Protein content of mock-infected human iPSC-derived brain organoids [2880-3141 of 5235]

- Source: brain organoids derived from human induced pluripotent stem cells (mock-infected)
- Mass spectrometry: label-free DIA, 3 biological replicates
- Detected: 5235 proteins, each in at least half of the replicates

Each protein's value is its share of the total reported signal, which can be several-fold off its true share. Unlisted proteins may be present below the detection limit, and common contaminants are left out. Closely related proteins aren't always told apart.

- NAPG Gamma-soluble NSF attachment protein [Q99747] — 24 ppm
- SCO1 Protein SCO1 homolog, mitochondrial [O75880] — 24 ppm
- MTX1 Metaxin-1 [Q13505] — 24 ppm
- CCDC22 Coiled-coil domain-containing protein 22 [O60826] — 24 ppm
- SEPTIN8 Septin-8 [Q92599] — 24 ppm
- BRCC3 Lys-63-specific deubiquitinase BRCC36 [P46736] — 24 ppm
- BNIP1 Vesicle transport protein SEC20 [Q12981] — 24 ppm
- AS3MT Arsenite methyltransferase [Q9HBK9] — 24 ppm
- BCKDHA 2-oxoisovalerate dehydrogenase subunit alpha, mitochondrial [P12694] — 24 ppm
- EMC2 ER membrane protein complex subunit 2 [Q15006] — 24 ppm
- FLII Protein flightless-1 homolog [Q13045] — 24 ppm
- WASHC2A WASH complex subunit 2A [Q641Q2] — 24 ppm
- ABHD6 Monoacylglycerol lipase ABHD6 [Q9BV23] — 24 ppm
- TFCP2 Alpha-globin transcription factor CP2 [Q12800] — 24 ppm
- APPL2 DCC-interacting protein 13-beta [Q8NEU8] — 24 ppm
- CDH11 Cadherin-11 [P55287] — 23 ppm
- FAM171A2 Protein FAM171A2 [A8MVW0] — 23 ppm
- GMPPA Mannose-1-phosphate guanylyltransferase regulatory subunit alpha [Q96IJ6] — 23 ppm
- PDCD2L Programmed cell death protein 2-like [Q9BRP1] — 23 ppm
- PRXL2B Prostamide/prostaglandin F synthase [Q8TBF2] — 23 ppm
- CDC42EP4 Cdc42 effector protein 4 [Q9H3Q1] — 23 ppm
- CAMLG Guided entry of tail-anchored proteins factor CAMLG [P49069] — 23 ppm
- STOM Stomatin [P27105] — 23 ppm
- ALG5 Dolichyl-phosphate beta-glucosyltransferase [Q9Y673] — 23 ppm
- STX1B Syntaxin-1B [P61266] — 23 ppm
- OSGEP tRNA N6-adenosine threonylcarbamoyltransferase [Q9NPF4] — 23 ppm
- FAHD1 Oxaloacetate tautomerase FAHD1, mitochondrial [Q6P587] — 23 ppm
- SDSL Serine dehydratase-like [Q96GA7] — 23 ppm
- PRUNE1 Exopolyphosphatase PRUNE1 [Q86TP1] — 23 ppm
- TPMT Thiopurine S-methyltransferase [P51580] — 23 ppm
- ABR Active breakpoint cluster region-related protein [Q12979] — 23 ppm
- HS2ST1 Heparan sulfate 2-O-sulfotransferase 1 [Q7LGA3] — 23 ppm
- ARMT1 Damage-control phosphatase ARMT1 [Q9H993] — 23 ppm
- MEMO1 Protein MEMO1 [Q9Y316] — 23 ppm
- MED17 Mediator of RNA polymerase II transcription subunit 17 [Q9NVC6] — 23 ppm
- STK4 Serine/threonine-protein kinase 4 [Q13043] — 23 ppm
- YAP1 Transcriptional coactivator YAP1 [P46937] — 23 ppm
- STX8 Syntaxin-8 [Q9UNK0] — 23 ppm
- QRICH1 Transcriptional regulator QRICH1 [Q2TAL8] — 23 ppm
- LAGE3 EKC/KEOPS complex subunit LAGE3 [Q14657] — 23 ppm
- PPP6R1 Serine/threonine-protein phosphatase 6 regulatory subunit 1 [Q9UPN7] — 23 ppm
- FHIP2A FHF complex subunit HOOK interacting protein 2A [Q5W0V3] — 23 ppm
- TMEM106B Transmembrane protein 106B [Q9NUM4] — 23 ppm
- BRIX1 Ribosome biogenesis protein BRX1 homolog [Q8TDN6] — 23 ppm
- SARS2 Serine--tRNA ligase, mitochondrial [Q9NP81] — 23 ppm
- RRAGB Ras-related GTP-binding protein B [Q5VZM2] — 23 ppm
- CTIF CBP80/20-dependent translation initiation factor [O43310] — 23 ppm
- WDR44 WD repeat-containing protein 44 [Q5JSH3] — 23 ppm
- TSFM Elongation factor Ts, mitochondrial [P43897] — 23 ppm
- DIP2A Disco-interacting protein 2 homolog A [Q14689] — 23 ppm
- MTX3 Metaxin-3 [Q5HYI7] — 23 ppm
- CNTN1 Contactin-1 [Q12860] — 23 ppm
- DERA Deoxyribose-phosphate aldolase [Q9Y315] — 23 ppm
- FBN1 Fibrillin-1 [P35555] — 23 ppm
- IGSF8 Immunoglobulin superfamily member 8 [Q969P0] — 22 ppm
- TMTC3 Protein O-mannosyl-transferase TMTC3 [Q6ZXV5] — 22 ppm
- MLF2 Myeloid leukemia factor 2 [Q15773] — 22 ppm
- ACBD3 Golgi resident protein GCP60 [Q9H3P7] — 22 ppm
- HMOX2 Heme oxygenase 2 [P30519] — 22 ppm
- NUP160 Nuclear pore complex protein Nup160 [Q12769] — 22 ppm
- CSNK1D Casein kinase I isoform delta [P48730] — 22 ppm
- CLPTM1L Lipid scramblase CLPTM1L [Q96KA5] — 22 ppm
- EPB41L3 Band 4.1-like protein 3 [Q9Y2J2] — 22 ppm
- MAPK8IP3 C-Jun-amino-terminal kinase-interacting protein 3 [Q9UPT6] — 22 ppm
- NDUFAF4 NADH dehydrogenase [ubiquinone] 1 alpha subcomplex assembly factor 4 [Q9P032] — 22 ppm
- HACE1 E3 ubiquitin-protein ligase HACE1 [Q8IYU2] — 22 ppm
- ARL6 ADP-ribosylation factor-like protein 6 [Q9H0F7] — 22 ppm
- ZFYVE19 Abscission/NoCut checkpoint regulator [Q96K21] — 22 ppm
- GAK Cyclin-G-associated kinase [O14976] — 22 ppm
- TRAF3 TNF receptor-associated factor 3 [Q13114] — 22 ppm
- PLRG1 Pleiotropic regulator 1 [O43660] — 22 ppm
- SPTLC1 Serine palmitoyltransferase 1 [O15269] — 22 ppm
- MAPRE2 Microtubule-associated protein RP/EB family member 2 [Q15555] — 22 ppm
- TRIO Triple functional domain protein [O75962] — 22 ppm
- RNF40 E3 ubiquitin-protein ligase BRE1B [O75150] — 22 ppm
- CADM3 Cell adhesion molecule 3 [Q8N126] — 22 ppm
- SDK1 Protein sidekick-1 [Q7Z5N4] — 22 ppm
- IGFBP7 Insulin-like growth factor-binding protein 7 [Q16270] — 22 ppm
- DAGLB Diacylglycerol lipase-beta [Q8NCG7] — 22 ppm
- BPNT2 Golgi-resident adenosine 3',5'-bisphosphate 3'-phosphatase [Q9NX62] — 22 ppm
- ACSS2 Acetyl-coenzyme A synthetase, cytoplasmic [Q9NR19] — 22 ppm
- COPS7A COP9 signalosome complex subunit 7a [Q9UBW8] — 22 ppm
- TRAPPC4 Trafficking protein particle complex subunit 4 [Q9Y296] — 22 ppm
- BCCIP BRCA2 and CDKN1A-interacting protein [Q9P287] — 22 ppm
- WDFY1 WD repeat and FYVE domain-containing protein 1 [Q8IWB7] — 22 ppm
- ISCA2 Iron-sulfur cluster assembly 2 homolog, mitochondrial [Q86U28] — 22 ppm
- BCL2L13 Bcl-2-like protein 13 [Q9BXK5] — 22 ppm
- MARK1 Serine/threonine-protein kinase MARK1 [Q9P0L2] — 22 ppm
- ZC3H18 Zinc finger CCCH domain-containing protein 18 [Q86VM9] — 22 ppm
- ATL2 Atlastin-2 [Q8NHH9] — 22 ppm
- PRRT2 Proline-rich transmembrane protein 2 [Q7Z6L0] — 22 ppm
- DCTPP1 dCTP pyrophosphatase 1 [Q9H773] — 22 ppm
- NUP85 Nuclear pore complex protein Nup85 [Q9BW27] — 22 ppm
- CRTC1 CREB-regulated transcription coactivator 1 [Q6UUV9] — 22 ppm
- TMEM167A Protein kish-A [Q8TBQ9] — 22 ppm
- POLR2H DNA-directed RNA polymerases I, II, and III subunit RPABC3 [P52434] — 22 ppm
- BUD31 Protein BUD31 homolog [P41223] — 22 ppm
- PACS1 Phosphofurin acidic cluster sorting protein 1 [Q6VY07] — 22 ppm
- TRIM27 Zinc finger protein RFP [P14373] — 22 ppm
- TRNT1 CCA tRNA nucleotidyltransferase 1, mitochondrial [Q96Q11] — 22 ppm
- CSNK1A1 Casein kinase I isoform alpha [P48729] — 22 ppm
- IFT81 Intraflagellar transport protein 81 homolog [Q8WYA0] — 22 ppm
- TSSC4 U5 small nuclear ribonucleoprotein TSSC4 [Q9Y5U2] — 22 ppm
- MMS19 MMS19 nucleotide excision repair protein homolog [Q96T76] — 22 ppm
- IGFBPL1 Insulin-like growth factor-binding protein-like 1 [Q8WX77] — 22 ppm
- SREK1 Splicing regulatory glutamine/lysine-rich protein 1 [Q8WXA9] — 22 ppm
- SMNDC1 Survival of motor neuron-related-splicing factor 30 [O75940] — 22 ppm
- PPFIA3 Liprin-alpha-3 [O75145] — 22 ppm
- HDAC1 Histone deacetylase 1 [Q13547] — 22 ppm
- DMXL2 DmX-like protein 2 [Q8TDJ6] — 22 ppm
- RASA1 Ras GTPase-activating protein 1 [P20936] — 22 ppm
- MARK2 Serine/threonine-protein kinase MARK2 [Q7KZI7] — 22 ppm
- DDX18 ATP-dependent RNA helicase DDX18 [Q9NVP1] — 22 ppm
- SYMPK Symplekin [Q92797] — 22 ppm
- SAT2 Thialysine N-epsilon-acetyltransferase [Q96F10] — 22 ppm
- NDC1 Nucleoporin NDC1 [Q9BTX1] — 22 ppm
- NOP2 28S rRNA (cytosine(4447)-C(5))-methyltransferase [P46087] — 21 ppm
- IFIT5 Interferon-induced protein with tetratricopeptide repeats 5 [Q13325] — 21 ppm
- ERG28 Ergosterol biosynthetic protein 28 homolog [Q9UKR5] — 21 ppm
- DMRTA2 Doublesex- and mab-3-related transcription factor A2 [Q96SC8] — 21 ppm
- MEX3A RNA-binding protein MEX3A [A1L020] — 21 ppm
- POP1 Ribonucleases P/MRP protein subunit POP1 [Q99575] — 21 ppm
- BAD Bcl2-associated agonist of cell death [Q92934] — 21 ppm
- CAMKV CaM kinase-like vesicle-associated protein [Q8NCB2] — 21 ppm
- NUDT1 Oxidized purine nucleoside triphosphate hydrolase [P36639] — 21 ppm
- SORBS2 Sorbin and SH3 domain-containing protein 2 [O94875] — 21 ppm
- YTHDF3 YTH domain-containing family protein 3 [Q7Z739] — 21 ppm
- SERPINE2 Glia-derived nexin [P07093] — 21 ppm
- ISLR2 Immunoglobulin superfamily containing leucine-rich repeat protein 2 [Q6UXK2] — 21 ppm
- NRAS GTPase NRas [P01111] — 21 ppm
- HSD17B7 3-keto-steroid reductase/17-beta-hydroxysteroid dehydrogenase 7 [P56937] — 21 ppm
- RFC5 Replication factor C subunit 5 [P40937] — 21 ppm
- HSPG2 Basement membrane-specific heparan sulfate proteoglycan core protein [P98160] — 21 ppm
- PURB Transcriptional regulator protein Pur-beta [Q96QR8] — 21 ppm
- BAG1 BAG family molecular chaperone regulator 1 [Q99933] — 21 ppm
- STARD3NL STARD3 N-terminal-like protein [O95772] — 21 ppm
- MAPK7 Mitogen-activated protein kinase 7 [Q13164] — 21 ppm
- TIMM50 Mitochondrial import inner membrane translocase subunit TIM50 [Q3ZCQ8] — 21 ppm
- DRG2 Developmentally-regulated GTP-binding protein 2 [P55039] — 21 ppm
- TBL1XR1 F-box-like/WD repeat-containing protein TBL1XR1 [Q9BZK7] — 21 ppm
- CWC27 Spliceosome-associated protein CWC27 homolog [Q6UX04] — 21 ppm
- LARS2 Leucine--tRNA ligase, mitochondrial [Q15031] — 21 ppm
- RPS6KA1 Ribosomal protein S6 kinase alpha-1 [Q15418] — 21 ppm
- RRM2B Ribonucleoside-diphosphate reductase subunit M2 B [Q7LG56] — 21 ppm
- KIF3B Kinesin-like protein KIF3B [O15066] — 21 ppm
- ISOC2 Isochorismatase domain-containing protein 2 [Q96AB3] — 21 ppm
- APOL2 Apolipoprotein L2 [Q9BQE5] — 21 ppm
- CDC34 Ubiquitin-conjugating enzyme E2 R1 [P49427] — 21 ppm
- LIMK1 LIM domain kinase 1 [P53667] — 21 ppm
- DR1 Protein Dr1 [Q01658] — 21 ppm
- SIRT5 NAD-dependent protein deacylase sirtuin-5, mitochondrial [Q9NXA8] — 21 ppm
- GOLPH3 Golgi phosphoprotein 3 [Q9H4A6] — 21 ppm
- NEFL Neurofilament light polypeptide [P07196] — 21 ppm
- TENM3 Teneurin-3 [Q9P273] — 21 ppm
- LAS1L Ribosomal biogenesis protein LAS1L [Q9Y4W2] — 21 ppm
- NUP188 Nucleoporin NUP188 [Q5SRE5] — 21 ppm
- GRAMD1A Protein Aster-A [Q96CP6] — 21 ppm
- WDR54 WD repeat-containing protein 54 [Q9H977] — 21 ppm
- STAT1 Signal transducer and activator of transcription 1-alpha/beta [P42224] — 21 ppm
- ARL1 ADP-ribosylation factor-like protein 1 [P40616] — 21 ppm
- GALE UDP-glucose 4-epimerase [Q14376] — 20 ppm
- ACAD9 Complex I assembly factor ACAD9, mitochondrial [Q9H845] — 20 ppm
- GADD45GIP1 Large ribosomal subunit protein mL64 [Q8TAE8] — 20 ppm
- SPECC1L Cytospin-A [Q69YQ0] — 20 ppm
- NCAPD2 Condensin complex subunit 1 [Q15021] — 20 ppm
- POU2F1 POU domain, class 2, transcription factor 1 [P14859] — 20 ppm
- QTRT1 Queuine tRNA-ribosyltransferase catalytic subunit 1 [Q9BXR0] — 20 ppm
- CSTF1 Cleavage stimulation factor subunit 1 [Q05048] — 20 ppm
- GNAZ Guanine nucleotide-binding protein G(z) subunit alpha [P19086] — 20 ppm
- CPPED1 Serine/threonine-protein phosphatase CPPED1 [Q9BRF8] — 20 ppm
- RABL2A/RABL2B Rab-like protein 2A [Q9UBK7] — 20 ppm
- GTF3C1 General transcription factor 3C polypeptide 1 [Q12789] — 20 ppm
- GK Glycerol kinase [P32189] — 20 ppm
- DPF2 Zinc finger protein ubi-d4 [Q92785] — 20 ppm
- RAB12 Ras-related protein Rab-12 [Q6IQ22] — 20 ppm
- KIF3A Kinesin-like protein KIF3A [Q9Y496] — 20 ppm
- IQGAP2 Ras GTPase-activating-like protein IQGAP2 [Q13576] — 20 ppm
- ELAVL4 ELAV-like protein 4 [P26378] — 20 ppm
- COLGALT1 Procollagen galactosyltransferase 1 [Q8NBJ5] — 20 ppm
- FMNL2 Formin-like protein 2 [Q96PY5] — 20 ppm
- CLGN Calmegin [O14967] — 20 ppm
- RASAL2 Ras GTPase-activating protein nGAP [Q9UJF2] — 20 ppm
- CXorf38 Uncharacterized protein CXorf38 [Q8TB03] — 20 ppm
- ARFGAP1 ADP-ribosylation factor GTPase-activating protein 1 [Q8N6T3] — 20 ppm
- COASY Bifunctional coenzyme A synthase [Q13057] — 20 ppm
- ARVCF Splicing regulator ARVCF [O00192] — 20 ppm
- KCTD5 BTB/POZ domain-containing protein KCTD5 [Q9NXV2] — 20 ppm
- PDCD11 Protein RRP5 homolog [Q14690] — 20 ppm
- STX4 Syntaxin-4 [Q12846] — 20 ppm
- OSBPL2 Oxysterol-binding protein-related protein 2 [Q9H1P3] — 20 ppm
- FBXO22 F-box only protein 22 [Q8NEZ5] — 20 ppm
- RAB23 Ras-related protein Rab-23 [Q9ULC3] — 20 ppm
- BRD4 Bromodomain-containing protein 4 [O60885] — 20 ppm
- PALS1 Protein PALS1 [Q8N3R9] — 20 ppm
- NELFA Negative elongation factor A [Q9H3P2] — 20 ppm
- CLCC1 Chloride channel CLIC-like protein 1 [Q96S66] — 20 ppm
- NADK2 NAD kinase 2, mitochondrial [Q4G0N4] — 20 ppm
- CBR4 3-oxoacyl-[acyl-carrier-protein] reductase [Q8N4T8] — 20 ppm
- SUN2 SUN domain-containing protein 2 [Q9UH99] — 20 ppm
- PODXL2 Podocalyxin-like protein 2 [Q9NZ53] — 20 ppm
- PTGFRN Prostaglandin F2 receptor negative regulator [Q9P2B2] — 20 ppm
- WASH6P WAS protein family homolog 6 [Q9NQA3] — 20 ppm
- SENP8 Sentrin-specific protease 8 [Q96LD8] — 20 ppm
- PLXNA3 Plexin-A3 [P51805] — 20 ppm
- ZC3H14 Zinc finger CCCH domain-containing protein 14 [Q6PJT7] — 20 ppm
- ARK2N Protein ARK2N [Q96B23] — 20 ppm
- ARF6 ADP-ribosylation factor 6 [P62330] — 20 ppm
- PSME4 Proteasome activator complex subunit 4 [Q14997] — 20 ppm
- AMER2 APC membrane recruitment protein 2 [Q8N7J2] — 20 ppm
- UNK RING finger protein unkempt homolog [Q9C0B0] — 20 ppm
- MAVS Mitochondrial antiviral-signaling protein [Q7Z434] — 20 ppm
- PPIP5K2 Inositol hexakisphosphate and diphosphoinositol-pentakisphosphate kinase 2 [O43314] — 20 ppm
- LRP1B Low-density lipoprotein receptor-related protein 1B [Q9NZR2] — 20 ppm
- TAF6 Transcription initiation factor TFIID subunit 6 [P49848] — 20 ppm
- TUBGCP3 Gamma-tubulin complex component 3 [Q96CW5] — 20 ppm
- SH3KBP1 SH3 domain-containing kinase-binding protein 1 [Q96B97] — 20 ppm
- UNC45A Protein unc-45 homolog A [Q9H3U1] — 20 ppm
- TUBB1 Tubulin beta-1 chain [Q9H4B7] — 20 ppm
- WDHD1 WD repeat and HMG-box DNA-binding protein 1 [O75717] — 20 ppm
- NEDD8 Ubiquitin-like protein NEDD8 [Q15843] — 20 ppm
- JAM2 Junctional adhesion molecule B [P57087] — 20 ppm
- NCAM2 Neural cell adhesion molecule 2 [O15394] — 19 ppm
- DCHS1 Protocadherin-16 [Q96JQ0] — 19 ppm
- SLC16A2 Monocarboxylate transporter 8 [P36021] — 19 ppm
- NLGN4X Neuroligin-4, X-linked [Q8N0W4] — 19 ppm
- PCYOX1L Prenylcysteine oxidase 1-like [Q8NBM8] — 19 ppm
- MECR Enoyl-[acyl-carrier-protein] reductase, mitochondrial [Q9BV79] — 19 ppm
- ALG9 Alpha-1,2-mannosyltransferase ALG9 [Q9H6U8] — 19 ppm
- AKAP9 A-kinase anchor protein 9 [Q99996] — 19 ppm
- MVB12A Multivesicular body subunit 12A [Q96EY5] — 19 ppm
- MSRA Mitochondrial peptide methionine sulfoxide reductase [Q9UJ68] — 19 ppm
- RSBN1 Lysine-specific demethylase 9 [Q5VWQ0] — 19 ppm
- WDR70 WD repeat-containing protein 70 [Q9NW82] — 19 ppm
- GK2 Glycerol kinase 2 [Q14410] — 19 ppm
- PLCB1 1-phosphatidylinositol 4,5-bisphosphate phosphodiesterase beta-1 [Q9NQ66] — 19 ppm
- CHMP4A Charged multivesicular body protein 4a [Q9BY43] — 19 ppm
- GNB4 Guanine nucleotide-binding protein subunit beta-4 [Q9HAV0] — 19 ppm
- FKBP5 Peptidyl-prolyl cis-trans isomerase FKBP5 [Q13451] — 19 ppm
- KIAA1217 Sickle tail protein homolog [Q5T5P2] — 19 ppm
- PCM1 Pericentriolar material 1 protein [Q15154] — 19 ppm
- ABCB7 Iron-sulfur clusters transporter ABCB7, mitochondrial [O75027] — 19 ppm
- DPP9 Dipeptidyl peptidase 9 [Q86TI2] — 19 ppm
- PAPOLA Poly(A) polymerase alpha [P51003] — 19 ppm
- THY1 Thy-1 membrane glycoprotein [P04216] — 19 ppm
- EFL1 Elongation factor-like GTPase 1 [Q7Z2Z2] — 19 ppm
- NUP35 Nucleoporin NUP35 [Q8NFH5] — 19 ppm
- BAG5 BAG family molecular chaperone regulator 5 [Q9UL15] — 19 ppm
- WRNIP1 ATPase WRNIP1 [Q96S55] — 19 ppm
- ZNF618 Zinc finger protein 618 [Q5T7W0] — 19 ppm
- VTI1B Vesicle transport through interaction with t-SNAREs homolog 1B [Q9UEU0] — 19 ppm
- GPKOW G-patch domain and KOW motifs-containing protein [Q92917] — 19 ppm
- DIP2C Disco-interacting protein 2 homolog C [Q9Y2E4] — 19 ppm
- RFK Riboflavin kinase [Q969G6] — 19 ppm
- RNF31 E3 ubiquitin-protein ligase RNF31 [Q96EP0] — 19 ppm
- RPRD2 Regulation of nuclear pre-mRNA domain-containing protein 2 [Q5VT52] — 19 ppm
- RSU1 Ras suppressor protein 1 [Q15404] — 19 ppm
- POGLUT3 Protein O-glucosyltransferase 3 [Q7Z4H8] — 19 ppm
- DIRAS1 GTP-binding protein Di-Ras1 [O95057] — 19 ppm
- SH3BP4 SH3 domain-binding protein 4 [Q9P0V3] — 19 ppm
- CD81 CD81 antigen [P60033] — 19 ppm
- PLA2G15 Lysosomal phospholipase A and acyltransferase [Q8NCC3] — 19 ppm
- HEATR5B HEAT repeat-containing protein 5B [Q9P2D3] — 19 ppm